## Protein content of normal human appendix collected at autopsy (rows 1–504 of 2017)

Histologically normal appendix was obtained at autopsy, and tissue from several donors was pooled before label-free LC-MS/MS. The appendix wall has an inner mucosa with abundant lymphoid follicles and an outer layer of smooth muscle.

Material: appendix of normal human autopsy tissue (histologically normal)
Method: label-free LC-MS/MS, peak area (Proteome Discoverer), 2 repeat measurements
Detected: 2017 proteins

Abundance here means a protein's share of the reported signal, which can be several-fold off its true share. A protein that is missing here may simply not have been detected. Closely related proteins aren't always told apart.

| Gene | Accession | Share (%) | Found in |
| --- | --- | --- | --- |
| ACTA2 | P62736 | 5.7 | 2/2 |
| ALB | P02768 | 4.6 | 2/2 |
| ACTB | P60709 | 4 | 2/2 |
| ACTBL2 | Q562R1 | 2.8 | 2/2 |
| DES | P17661 | 2.1 | 2/2 |
| TPM1 | P09493 | 1.9 | 2/2 |
| TPM2 | P07951 | 1.9 | 2/2 |
| TPM4 | P67936 | 1.8 | 2/2 |
| TPM3 | P06753 | 1.8 | 2/2 |
| MYL6B | P14649 | 1.7 | 2/2 |
| HBB | P68871 | 1.7 | 2/2 |
| MYH11 | P35749 | 1.4 | 2/2 |
| MYL6 | P60660 | 1.1 | 2/2 |
| FLNA | P21333 | 1 | 2/2 |
| VIM | P08670 | 1 | 2/2 |
| H4C1 | P62805 | 0.87 | 2/2 |
| HBD | P02042 | 0.76 | 2/2 |
| HBA1 | P69905 | 0.71 | 2/2 |
| TAGLN | Q01995 | 0.7 | 2/2 |
| H2AC20 | Q16777 | 0.61 | 2/2 |
| H2AC6 | Q93077 | 0.6 | 2/2 |
| ACTN1 | P12814 | 0.51 | 2/2 |
| MYH10 | P35580 | 0.51 | 2/2 |
| ACTN4 | O43707 | 0.51 | 2/2 |
| COL6A2 | P12110 | 0.5 | 2/2 |
| FLNC | Q14315 | 0.48 | 2/2 |
| MYH9 | P35579 | 0.47 | 2/2 |
| COL6A3 | P12111 | 0.47 | 2/2 |
| MYH14 | Q7Z406 | 0.46 | 2/2 |
| IGHG1 | P01857 | 0.46 | 2/2 |
| COL6A1 | P12109 | 0.45 | 2/2 |
| CNN1 | P51911 | 0.45 | 2/2 |
| H2BC1 | Q96A08 | 0.45 | 2/2 |
| IGKC | P01834 | 0.45 | 2/2 |
| FLNB | O75369 | 0.43 | 2/2 |
| TF | P02787 | 0.42 | 2/2 |
| PFN1 | P07737 | 0.38 | 2/2 |
| TUBA3D | P0DPH8 | 0.35 | 2/2 |
| TUBA1C | Q9BQE3 | 0.35 | 2/2 |
| CSRP1 | P21291 | 0.34 | 2/2 |
| GAPDH | P04406 | 0.32 | 2/2 |
| TUBA8 | Q9NY65 | 0.32 | 2/2 |
| TUBA4A | P68366 | 0.32 | 2/2 |
| H2BC12 | O60814 | 0.3 | 2/2 |
| IGHG3 | P01860 | 0.3 | 2/2 |
| IGHA1 | P01876 | 0.29 | 2/2 |
| H2AX | P16104 | 0.29 | 2/2 |
| H2BC26 | Q8N257 | 0.29 | 2/2 |
| H2AC21 | Q8IUE6 | 0.29 | 2/2 |
| VCL | P18206 | 0.29 | 2/2 |
| CKB | P12277 | 0.28 | 2/2 |
| CALM2 | P0DP24 | 0.28 | 2/2 |
| H2AZ1 | P0C0S5 | 0.27 | 2/2 |
| FBN1 | P35555 | 0.27 | 2/2 |
| H3C15 | Q71DI3 | 0.26 | 2/2 |
| H3-3A | P84243 | 0.26 | 2/2 |
| ANXA2 | P07355 | 0.26 | 2/2 |
| LGALS1 | P09382 | 0.24 | 2/2 |
| DCN | P07585 | 0.24 | 2/2 |
| PRPH | P41219 | 0.24 | 2/2 |
| LUM | P51884 | 0.24 | 2/2 |
| KRT8 | P05787 | 0.22 | 2/2 |
| KRT7 | P08729 | 0.22 | 2/2 |
| IGHA2 | P01877 | 0.21 | 2/2 |
| TPI1 | P60174 | 0.2 | 2/2 |
| MIF | P14174 | 0.2 | 2/2 |
| MYL9 | P24844 | 0.2 | 2/2 |
| A2M | P01023 | 0.19 | 2/2 |
| HPX | P02790 | 0.19 | 2/2 |
| HSPB1 | P04792 | 0.19 | 2/2 |
| LDHC | P07864 | 0.19 | 2/2 |
| MYH7 | P12883 | 0.18 | 2/2 |
| MYH6 | P13533 | 0.18 | 2/2 |
| MYH2 | Q9UKX2 | 0.18 | 2/2 |
| MYH8 | P13535 | 0.18 | 2/2 |
| MYH3 | P11055 | 0.18 | 2/2 |
| MYH7B | A7E2Y1 | 0.18 | 2/2 |
| MYH4 | Q9Y623 | 0.18 | 2/2 |
| MYH1 | P12882 | 0.18 | 2/2 |
| MYH13 | Q9UKX3 | 0.18 | 2/2 |
| MYL12A | P19105 | 0.18 | 2/2 |
| FHL1 | Q13642 | 0.18 | 2/2 |
| APOA1 | P02647 | 0.17 | 2/2 |
| IGHG2 | P01859 | 0.17 | 2/2 |
| HBZ | P02008 | 0.17 | 1/2 |
| AOC3 | Q16853 | 0.16 | 2/2 |
| ADH1B | P00325 | 0.16 | 2/2 |
| HP | P00738 | 0.16 | 2/2 |
| S100A6 | P06703 | 0.16 | 2/2 |
| H1-4 | P10412 | 0.16 | 2/2 |
| H1-3 | P16402 | 0.16 | 2/2 |
| HSPB6 | O14558 | 0.16 | 2/2 |
| IGHG4 | P01861 | 0.15 | 2/2 |
| TUBB4B | P68371 | 0.14 | 2/2 |
| TUBB2A | Q13885 | 0.14 | 2/2 |
| TUBB2B | Q9BVA1 | 0.14 | 2/2 |
| TUBB | P07437 | 0.14 | 2/2 |
| ANXA6 | P08133 | 0.14 | 2/2 |
| ANXA5 | P08758 | 0.14 | 2/2 |
| HPR | P00739 | 0.14 | 2/2 |
| ALDH1A1 | P00352 | 0.14 | 2/2 |
| TUBB3 | Q13509 | 0.14 | 2/2 |
| EEF1A1 | P68104 | 0.14 | 2/2 |
| ADH1C | P00326 | 0.14 | 2/2 |
| MYLK | Q15746 | 0.13 | 2/2 |
| TMEM43 | Q9BTV4 | 0.13 | 2/2 |
| PRDX2 | P32119 | 0.13 | 2/2 |
| LDHB | P07195 | 0.13 | 2/2 |
| IGLC2 | P0DOY2 | 0.13 | 2/2 |
| EEF1A2 | Q05639 | 0.12 | 2/2 |
| GSN | P06396 | 0.12 | 2/2 |
| TUBB4A | P04350 | 0.12 | 2/2 |
| PRDX1 | Q06830 | 0.12 | 2/2 |
| GSTP1 | P09211 | 0.12 | 2/2 |
| FGG | P02679 | 0.12 | 2/2 |
| MDH1 | P40925 | 0.11 | 2/2 |
| ANXA1 | P04083 | 0.11 | 2/2 |
| LDHA | P00338 | 0.11 | 2/2 |
| IGLL5 | B9A064 | 0.11 | 2/2 |
| SERPINA1 | P01009 | 0.11 | 2/2 |
| HSPA1B | P0DMV9 | 0.11 | 2/2 |
| PDLIM7 | Q9NR12 | 0.11 | 2/2 |
| FBN2 | P35556 | 0.11 | 2/2 |
| ITGB1 | P05556 | 0.1 | 2/2 |
| FGA | P02671 | 0.1 | 2/2 |
| ADH1A | P07327 | 0.1 | 2/2 |
| SOD1 | P00441 | 0.096 | 2/2 |
| LPP | Q93052 | 0.096 | 2/2 |
| YWHAZ | P63104 | 0.096 | 2/2 |
| KRT6A | P02538 | 0.095 | 2/2 |
| KRT6B | P04259 | 0.095 | 2/2 |
| KRT5 | P13647 | 0.095 | 2/2 |
| FABP6 | P51161 | 0.095 | 2/2 |
| COL4A2 | P08572 | 0.093 | 2/2 |
| ENO1 | P06733 | 0.093 | 2/2 |
| FGB | P02675 | 0.091 | 2/2 |
| LMNA | P02545 | 0.091 | 2/2 |
| TLN1 | Q9Y490 | 0.09 | 2/2 |
| FN1 | P02751 | 0.087 | 2/2 |
| ATP5F1A | P25705 | 0.086 | 2/2 |
| MDH2 | P40926 | 0.086 | 2/2 |
| ATP5F1B | P06576 | 0.084 | 2/2 |
| MAPK8 | P45983 | 0.083 | 2/2 |
| MYLK2 | Q9H1R3 | 0.083 | 2/2 |
| MYLK3 | Q32MK0 | 0.083 | 2/2 |
| MAPK12 | P53778 | 0.083 | 2/2 |
| PRELP | P51888 | 0.083 | 2/2 |
| KRT85 | P78386 | 0.082 | 2/2 |
| PGM5 | Q15124 | 0.081 | 2/2 |
| ENO3 | P13929 | 0.081 | 2/2 |
| TUBB6 | Q9BUF5 | 0.081 | 2/2 |
| AHNAK | Q09666 | 0.078 | 2/2 |
| HSPA1L | P34931 | 0.074 | 2/2 |
| HSPA5 | P11021 | 0.074 | 2/2 |
| LAMB2 | P55268 | 0.074 | 2/2 |
| HSPA6 | P17066 | 0.073 | 2/2 |
| CALD1 | Q05682 | 0.071 | 2/2 |
| PKM | P14618 | 0.07 | 2/2 |
| GANAB | Q14697 | 0.07 | 2/2 |
| SYNM | O15061 | 0.069 | 2/2 |
| TNC | P24821 | 0.069 | 2/2 |
| HSPA8 | P11142 | 0.068 | 2/2 |
| EPX | P11678 | 0.067 | 2/2 |
| GNAT2 | P19087 | 0.067 | 2/2 |
| GNA12 | Q03113 | 0.067 | 2/2 |
| C3 | P01024 | 0.066 | 2/2 |
| HSPA2 | P54652 | 0.065 | 2/2 |
| BGN | P21810 | 0.065 | 2/2 |
| ALDOA | P04075 | 0.063 | 2/2 |
| MAPK14 | Q16539 | 0.063 | 2/2 |
| MAPK10 | P53779 | 0.063 | 2/2 |
| MAPK9 | P45984 | 0.063 | 2/2 |
| IGLC7 | A0M8Q6 | 0.063 | 2/2 |
| JCHAIN | P01591 | 0.062 | 2/2 |
| COL14A1 | Q05707 | 0.062 | 2/2 |
| LAMC1 | P11047 | 0.061 | 2/2 |
| GPI | P06744 | 0.061 | 2/2 |
| MT-CO2 | P00403 | 0.06 | 2/2 |
| COL1A2 | P08123 | 0.06 | 2/2 |
| PALLD | Q8WX93 | 0.059 | 2/2 |
| HSPG2 | P98160 | 0.059 | 2/2 |
| CAVIN1 | Q6NZI2 | 0.058 | 2/2 |
| ORM1 | P02763 | 0.057 | 2/2 |
| HSP90AA1 | P07900 | 0.056 | 2/2 |
| IGHM | P01871 | 0.056 | 2/2 |
| DPYSL3 | Q14195 | 0.055 | 2/2 |
| PGK1 | P00558 | 0.053 | 2/2 |
| CAV3 | P56539 | 0.053 | 1/2 |
| ACTN2 | P35609 | 0.053 | 2/2 |
| DPYSL2 | Q16555 | 0.053 | 2/2 |
| HSP90AB1 | P08238 | 0.052 | 2/2 |
| YWHAE | P62258 | 0.051 | 2/2 |
| RNASE3 | P12724 | 0.051 | 2/2 |
| PGAM1 | P18669 | 0.051 | 2/2 |
| SYPL1 | Q16563 | 0.05 | 2/2 |
| RAP1B | P61224 | 0.05 | 2/2 |
| RAP1A | P62834 | 0.05 | 2/2 |
| PGAM2 | P15259 | 0.05 | 2/2 |
| PEBP1 | P30086 | 0.048 | 2/2 |
| CAP1 | Q01518 | 0.047 | 2/2 |
| RPS27A | P62979 | 0.047 | 2/2 |
| ITGA5 | P08648 | 0.047 | 2/2 |
| GNA13 | Q14344 | 0.047 | 2/2 |
| GNAL | P38405 | 0.047 | 2/2 |
| H1-6 | P22492 | 0.046 | 2/2 |
| H1-1 | Q02539 | 0.046 | 2/2 |
| CAV1 | Q03135 | 0.046 | 2/2 |
| EHD2 | Q9NZN4 | 0.046 | 2/2 |
| TGFBI | Q15582 | 0.046 | 2/2 |
| FABP1 | P07148 | 0.045 | 1/2 |
| CP | P00450 | 0.045 | 2/2 |
| VDAC2 | P45880 | 0.044 | 2/2 |
| SMTN | P53814 | 0.041 | 2/2 |
| B2M | P61769 | 0.041 | 1/2 |
| ASPN | Q9BXN1 | 0.041 | 2/2 |
| MYO1C | O00159 | 0.041 | 2/2 |
| CD81 | P60033 | 0.041 | 2/2 |
| WDR1 | O75083 | 0.041 | 2/2 |
| HSP90B1 | P14625 | 0.041 | 2/2 |
| C4A | P0C0L4 | 0.04 | 2/2 |
| C4B | P0C0L5 | 0.04 | 2/2 |
| PPIB | P23284 | 0.04 | 2/2 |
| PRDX3 | P30048 | 0.04 | 2/2 |
| MZB1 | Q8WU39 | 0.04 | 2/2 |
| CD9 | P21926 | 0.039 | 2/2 |
| ADH5 | P11766 | 0.039 | 2/2 |
| PARK7 | Q99497 | 0.039 | 2/2 |
| SLMAP | Q14BN4 | 0.039 | 2/2 |
| CALR | P27797 | 0.039 | 2/2 |
| CA2 | P00918 | 0.038 | 2/2 |
| SELENBP1 | Q13228 | 0.038 | 2/2 |
| RPLP2 | P05387 | 0.038 | 2/2 |
| F13A1 | P00488 | 0.038 | 2/2 |
| CTSG | P08311 | 0.037 | 2/2 |
| GNAI2 | P04899 | 0.037 | 2/2 |
| AHSG | P02765 | 0.037 | 2/2 |
| ANXA4 | P09525 | 0.037 | 2/2 |
| DLST | P36957 | 0.037 | 2/2 |
| HMGB1 | P09429 | 0.036 | 2/2 |
| SYNPO2 | Q9UMS6 | 0.036 | 2/2 |
| COL4A3 | Q01955 | 0.036 | 2/2 |
| NID1 | P14543 | 0.036 | 2/2 |
| COL4A1 | P02462 | 0.036 | 2/2 |
| TLN2 | Q9Y4G6 | 0.036 | 2/2 |
| P4HB | P07237 | 0.036 | 2/2 |
| GNAI3 | P08754 | 0.035 | 2/2 |
| GNAI1 | P63096 | 0.035 | 2/2 |
| TGM2 | P21980 | 0.035 | 2/2 |
| NME2 | P22392 | 0.035 | 2/2 |
| MYADM | Q96S97 | 0.035 | 2/2 |
| GNAO1 | P09471 | 0.035 | 2/2 |
| PZP | P20742 | 0.034 | 2/2 |
| PCBP1 | Q15365 | 0.034 | 2/2 |
| PKLR | P30613 | 0.034 | 1/2 |
| CRMP1 | Q14194 | 0.033 | 2/2 |
| CPA3 | P15088 | 0.033 | 2/2 |
| EMILIN1 | Q9Y6C2 | 0.033 | 2/2 |
| RPLP1 | P05386 | 0.033 | 2/2 |
| KNG1 | P01042 | 0.031 | 2/2 |
| HUWE1 | Q7Z6Z7 | 0.031 | 2/2 |
| NME2P1 | O60361 | 0.03 | 2/2 |
| CSTB | P04080 | 0.03 | 2/2 |
| SLC25A5 | P05141 | 0.03 | 2/2 |
| TNS1 | Q9HBL0 | 0.029 | 2/2 |
| LGALS4 | P56470 | 0.029 | 2/2 |
| TMEM109 | Q9BVC6 | 0.029 | 2/2 |
| GNB1 | P62873 | 0.029 | 2/2 |
| HADHA | P40939 | 0.029 | 2/2 |
| RRAS | P10301 | 0.028 | 2/2 |
| GPX3 | P22352 | 0.028 | 2/2 |
| SLC25A6 | P12236 | 0.028 | 2/2 |
| RHOQ | P17081 | 0.028 | 2/2 |
| VDAC3 | Q9Y277 | 0.028 | 2/2 |
| GC | P02774 | 0.028 | 2/2 |
| ATP5PB | P24539 | 0.028 | 2/2 |
| CLU | P10909 | 0.028 | 2/2 |
| YWHAQ | P27348 | 0.027 | 2/2 |
| MSN | P26038 | 0.027 | 2/2 |
| PRSS1 | P07477 | 0.027 | 2/2 |
| PRDX6 | P30041 | 0.027 | 2/2 |
| MYPN | Q86TC9 | 0.027 | 1/2 |
| A1BG | P04217 | 0.027 | 2/2 |
| LGALS3 | P17931 | 0.027 | 2/2 |
| FABP4 | P15090 | 0.027 | 2/2 |
| DYNLL1 | P63167 | 0.027 | 2/2 |
| EEF2 | P13639 | 0.027 | 2/2 |
| IGKV2-28 | A0A075B6P5 | 0.027 | 1/2 |
| IGKV2D-30 | A0A075B6S6 | 0.027 | 1/2 |
| APOA4 | P06727 | 0.026 | 2/2 |
| NME1 | P15531 | 0.026 | 2/2 |
| RAB6A | P20340 | 0.026 | 2/2 |
| RAB6B | Q9NRW1 | 0.026 | 2/2 |
| LMOD1 | P29536 | 0.026 | 2/2 |
| FCGBP | Q9Y6R7 | 0.026 | 2/2 |
| S100A11 | P31949 | 0.026 | 2/2 |
| GNAS | Q5JWF2 | 0.026 | 2/2 |
| TUBB1 | Q9H4B7 | 0.025 | 2/2 |
| SOD3 | P08294 | 0.025 | 2/2 |
| CLTC | Q00610 | 0.025 | 2/2 |
| PIGR | P01833 | 0.025 | 2/2 |
| PGK2 | P07205 | 0.025 | 2/2 |
| RDX | P35241 | 0.025 | 2/2 |
| EZR | P15311 | 0.025 | 2/2 |
| HSPE1 | P61604 | 0.025 | 2/2 |
| DEFA3 | P59666 | 0.025 | 2/2 |
| RPS5 | P46782 | 0.025 | 2/2 |
| GDI2 | P50395 | 0.024 | 2/2 |
| YWHAG | P61981 | 0.024 | 2/2 |
| RNH1 | P13489 | 0.024 | 2/2 |
| GNB2 | P62879 | 0.024 | 2/2 |
| CAPZA2 | P47755 | 0.024 | 2/2 |
| IGKV3-20 | P01619 | 0.024 | 2/2 |
| CLCA1 | A8K7I4 | 0.024 | 2/2 |
| COX4I1 | P13073 | 0.024 | 2/2 |
| PDIA3 | P30101 | 0.024 | 2/2 |
| GOT2 | P00505 | 0.024 | 2/2 |
| RAB43 | Q86YS6 | 0.023 | 1/2 |
| RAB30 | Q15771 | 0.023 | 1/2 |
| RAB3B | P20337 | 0.023 | 1/2 |
| RAB33B | Q9H082 | 0.023 | 1/2 |
| RAB39B | Q96DA2 | 0.023 | 1/2 |
| RAB4A | P20338 | 0.023 | 1/2 |
| RAB12 | Q6IQ22 | 0.023 | 1/2 |
| RAB37 | Q96AX2 | 0.023 | 1/2 |
| RAB4B | P61018 | 0.023 | 1/2 |
| RAB3C | Q96E17 | 0.023 | 1/2 |
| CD44 | P16070 | 0.023 | 2/2 |
| VCP | P55072 | 0.023 | 2/2 |
| ALDH2 | P05091 | 0.023 | 2/2 |
| IGKV3D-20 | A0A0C4DH25 | 0.023 | 2/2 |
| PCBP3 | P57721 | 0.023 | 2/2 |
| PRDX4 | Q13162 | 0.023 | 2/2 |
| TGFB1I1 | O43294 | 0.023 | 2/2 |
| RPN2 | P04844 | 0.023 | 2/2 |
| PRSS2 | P07478 | 0.023 | 2/2 |
| ENO2 | P09104 | 0.023 | 2/2 |
| PYGB | P11216 | 0.022 | 2/2 |
| NID2 | Q14112 | 0.022 | 2/2 |
| ACTN3 | Q08043 | 0.022 | 2/2 |
| RAP1BL | A6NIZ1 | 0.022 | 2/2 |
| RSU1 | Q15404 | 0.022 | 2/2 |
| CAPZA1 | P52907 | 0.022 | 2/2 |
| ANXA11 | P50995 | 0.022 | 2/2 |
| VDAC1 | P21796 | 0.022 | 2/2 |
| LAMB1 | P07942 | 0.022 | 2/2 |
| TKT | P29401 | 0.022 | 2/2 |
| PDLIM3 | Q53GG5 | 0.022 | 2/2 |
| LIMS1 | P48059 | 0.021 | 2/2 |
| CBR1 | P16152 | 0.021 | 2/2 |
| ALDH1B1 | P30837 | 0.021 | 2/2 |
| CES1 | P23141 | 0.021 | 2/2 |
| PPP1R14A | Q96A00 | 0.021 | 2/2 |
| SEPTIN6 | Q14141 | 0.021 | 2/2 |
| SEPTIN8 | Q92599 | 0.021 | 2/2 |
| SEPTIN14 | Q6ZU15 | 0.021 | 2/2 |
| SQOR | Q9Y6N5 | 0.021 | 2/2 |
| COL18A1 | P39060 | 0.02 | 2/2 |
| KIF15 | Q9NS87 | 0.02 | 1/2 |
| SEPTIN2 | Q15019 | 0.02 | 2/2 |
| PDIA4 | P13667 | 0.02 | 2/2 |
| TXN | P10599 | 0.02 | 2/2 |
| TXNDC5 | Q8NBS9 | 0.02 | 2/2 |
| COL15A1 | P39059 | 0.02 | 2/2 |
| CORO1C | Q9ULV4 | 0.02 | 2/2 |
| CAPNS2 | Q96L46 | 0.02 | 2/2 |
| FERMT2 | Q96AC1 | 0.02 | 2/2 |
| PRG2 | P13727 | 0.02 | 2/2 |
| PCBP2 | Q15366 | 0.02 | 2/2 |
| PRG3 | Q9Y2Y8 | 0.019 | 2/2 |
| HNRNPK | P61978 | 0.019 | 2/2 |
| ACADVL | P49748 | 0.019 | 2/2 |
| CAPNS1 | P04632 | 0.019 | 2/2 |
| MCAM | P43121 | 0.019 | 2/2 |
| RAB5C | P51148 | 0.019 | 2/2 |
| RAB5B | P61020 | 0.019 | 2/2 |
| RAB5A | P20339 | 0.019 | 2/2 |
| SUCLG1 | P53597 | 0.019 | 1/2 |
| COL12A1 | Q99715 | 0.019 | 2/2 |
| RPL12 | P30050 | 0.019 | 2/2 |
| STOML2 | Q9UJZ1 | 0.019 | 2/2 |
| CBR3 | O75828 | 0.019 | 2/2 |
| H2BC19P | Q6DRA6 | 0.019 | 2/2 |
| TMT1A | Q9H8H3 | 0.019 | 2/2 |
| HSPD1 | P10809 | 0.019 | 2/2 |
| IQGAP1 | P46940 | 0.019 | 2/2 |
| SLC25A31 | Q9H0C2 | 0.019 | 2/2 |
| KRT19 | P08727 | 0.019 | 2/2 |
| ARHGDIA | P52565 | 0.019 | 2/2 |
| RHOC | P08134 | 0.018 | 2/2 |
| RHOA | P61586 | 0.018 | 2/2 |
| ATP2B4 | P23634 | 0.018 | 2/2 |
| CMA1 | P23946 | 0.018 | 2/2 |
| PDIA6 | Q15084 | 0.018 | 2/2 |
| ATP5MF | P56134 | 0.018 | 2/2 |
| TALDO1 | P37837 | 0.018 | 2/2 |
| DYNLL2 | Q96FJ2 | 0.018 | 2/2 |
| SLC25A3 | Q00325 | 0.018 | 2/2 |
| SLC25A4 | P12235 | 0.018 | 2/2 |
| RPN1 | P04843 | 0.017 | 2/2 |
| RAC1 | P63000 | 0.017 | 2/2 |
| RAC3 | P60763 | 0.017 | 2/2 |
| CAPN1 | P07384 | 0.017 | 2/2 |
| RPS3 | P23396 | 0.017 | 2/2 |
| GNB4 | Q9HAV0 | 0.017 | 2/2 |
| PPP1CB | P62140 | 0.017 | 2/2 |
| LAMA5 | O15230 | 0.017 | 2/2 |
| RACK1 | P63244 | 0.017 | 2/2 |
| S100B | P04271 | 0.017 | 1/2 |
| ATP1A3 | P13637 | 0.017 | 2/2 |
| RPLP0 | P05388 | 0.017 | 2/2 |
| PPIA | P62937 | 0.017 | 2/2 |
| ITGA7 | Q13683 | 0.017 | 2/2 |
| HADHB | P55084 | 0.017 | 2/2 |
| PHGDH | O43175 | 0.017 | 2/2 |
| TARS3 | A2RTX5 | 0.017 | 1/2 |
| DSTN | P60981 | 0.017 | 2/2 |
| CFH | P08603 | 0.016 | 2/2 |
| RPL11 | P62913 | 0.016 | 2/2 |
| PLEC | Q15149 | 0.016 | 2/2 |
| RAC2 | P15153 | 0.016 | 2/2 |
| HNRNPC | P07910 | 0.016 | 2/2 |
| PTGES3 | Q15185 | 0.016 | 2/2 |
| YWHAB | P31946 | 0.016 | 2/2 |
| OGN | P20774 | 0.016 | 2/2 |
| ITGA1 | P56199 | 0.016 | 2/2 |
| NIBAN1 | Q9BZQ8 | 0.016 | 2/2 |
| YWHAH | Q04917 | 0.016 | 2/2 |
| REG3A | Q06141 | 0.016 | 2/2 |
| POSTN | Q15063 | 0.016 | 2/2 |
| PHB2 | Q99623 | 0.016 | 2/2 |
| ATP2B1 | P20020 | 0.016 | 2/2 |
| CLTCL1 | P53675 | 0.016 | 2/2 |
| TNXB | P22105 | 0.016 | 2/2 |
| HNRNPF | P52597 | 0.016 | 2/2 |
| UQCRC1 | P31930 | 0.016 | 2/2 |
| DLD | P09622 | 0.015 | 2/2 |
| PPP1CA | P62136 | 0.015 | 2/2 |
| PPP1CC | P36873 | 0.015 | 2/2 |
| H1-0 | P07305 | 0.015 | 2/2 |
| PARVB | Q9HBI1 | 0.015 | 2/2 |
| SH3BGRL | O75368 | 0.015 | 2/2 |
| CAMK2G | Q13555 | 0.015 | 2/2 |
| CYB5R3 | P00387 | 0.015 | 2/2 |
| TUFM | P49411 | 0.015 | 2/2 |
| ANXA3 | P12429 | 0.015 | 2/2 |
| NDUFS2 | O75306 | 0.015 | 2/2 |
| HSPB7 | Q9UBY9 | 0.015 | 2/2 |
| UBE2N | P61088 | 0.015 | 2/2 |
| APOC3 | P02656 | 0.015 | 2/2 |
| RPS25 | P62851 | 0.015 | 2/2 |
| CTSD | P07339 | 0.015 | 2/2 |
| BAG2 | O95816 | 0.015 | 2/2 |
| IGKV3D-11 | A0A0A0MRZ8 | 0.015 | 1/2 |
| WARS1 | P23381 | 0.015 | 2/2 |
| ATP1A1 | P05023 | 0.015 | 2/2 |
| IDH2 | P48735 | 0.015 | 2/2 |
| IGHV3-7 | P01780 | 0.015 | 2/2 |
| GTPBP3 | Q969Y2 | 0.015 | 1/2 |
| RAB8A | P61006 | 0.015 | 2/2 |
| LAMA4 | Q16363 | 0.014 | 2/2 |
| ACAT1 | P24752 | 0.014 | 2/2 |
| STOM | P27105 | 0.014 | 2/2 |
| ATP2B3 | Q16720 | 0.014 | 2/2 |
| KRT15 | P19012 | 0.014 | 2/2 |
| KRT14 | P02533 | 0.014 | 2/2 |
| KRT16 | P08779 | 0.014 | 2/2 |
| SPTAN1 | Q13813 | 0.014 | 2/2 |
| ESD | P10768 | 0.014 | 2/2 |
| HNRNPH1 | P31943 | 0.014 | 2/2 |
| CFL1 | P23528 | 0.014 | 2/2 |
| GSTM3 | P21266 | 0.014 | 2/2 |
| CISD1 | Q9NZ45 | 0.014 | 2/2 |
| ENTPD1 | P49961 | 0.014 | 2/2 |
| RNASE2 | P10153 | 0.014 | 2/2 |
| APOH | P02749 | 0.014 | 2/2 |
| LMNB1 | P20700 | 0.014 | 2/2 |
| GPD1L | Q8N335 | 0.014 | 2/2 |
| TUBB8 | Q3ZCM7 | 0.014 | 2/2 |
| CPNE8 | Q86YQ8 | 0.014 | 2/2 |
| CPNE5 | Q9HCH3 | 0.014 | 2/2 |
| CPNE2 | Q96FN4 | 0.014 | 2/2 |
| CPNE4 | Q96A23 | 0.014 | 2/2 |
| CPNE7 | Q9UBL6 | 0.014 | 2/2 |
| CPNE6 | O95741 | 0.014 | 2/2 |
| CPNE9 | Q8IYJ1 | 0.014 | 2/2 |
| TPSAB1 | Q15661 | 0.014 | 2/2 |
| SPINK5 | Q9NQ38 | 0.014 | 1/2 |
| HADH | Q16836 | 0.014 | 2/2 |
| KRT17 | Q04695 | 0.013 | 2/2 |
| HNRNPA2B1 | P22626 | 0.013 | 2/2 |
| MTAP | Q13126 | 0.013 | 2/2 |
| ARHGAP1 | Q07960 | 0.013 | 2/2 |
| RAB15 | P59190 | 0.013 | 1/2 |
| RAB35 | Q15286 | 0.013 | 1/2 |
| TEP1 | Q99973 | 0.013 | 1/2 |
| DPYS | Q14117 | 0.013 | 1/2 |
| VTN | P04004 | 0.013 | 2/2 |
| COL1A1 | P02452 | 0.013 | 2/2 |
| RAN | P62826 | 0.013 | 2/2 |
| CA1 | P00915 | 0.013 | 2/2 |
| RAB10 | P61026 | 0.013 | 2/2 |
| UBA1 | P22314 | 0.013 | 2/2 |
| ARPC4 | P59998 | 0.013 | 2/2 |
| SLC25A1 | P53007 | 0.013 | 2/2 |

Smooth muscle contractile proteins dominate, including smooth muscle myosin (MYH11), desmin, calponin-1, transgelin and tropomyosins, which points to the muscular wall. Collagen VI chains and filamins reflect the connective tissue. Immunoglobulins are present, but epithelial markers do not feature near the top, so mucosal content may be under-represented in autopsy material.